== RNA-binding protein 42 (RBM42) in Sus scrofa ==

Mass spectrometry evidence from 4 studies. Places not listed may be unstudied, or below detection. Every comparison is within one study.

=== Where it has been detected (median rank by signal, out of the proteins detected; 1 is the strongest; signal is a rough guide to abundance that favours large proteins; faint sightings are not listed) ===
- pancreatic ductal organoids: no. 2400 of 8300 (1 study)
- peripheral blood mononuclear cells: no. 1500 of 2800 (1 study)
- granulosa cells: no. 2400 of 4300 (1 study)
- pancreas: no. 3100 of 6900 (1 study)